**B4DEQ7, cDNA FLJ50003, highly similar to Homo sapiens leucine-rich repeats and calponin homology (CH) domain containing 3 (LRCH3), mRNA in Homo sapiens**

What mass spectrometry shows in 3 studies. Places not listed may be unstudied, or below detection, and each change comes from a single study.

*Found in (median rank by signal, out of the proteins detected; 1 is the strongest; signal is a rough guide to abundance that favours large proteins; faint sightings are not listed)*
* blood platelets	#1900 of 4100 (1 study)
* gingival fibroblasts (Homo sapiens with Human alphaherpesvirus 1)	#3200 of 5200 (1 study)
* craniopharyngioma	#3300 of 5300 (1 study)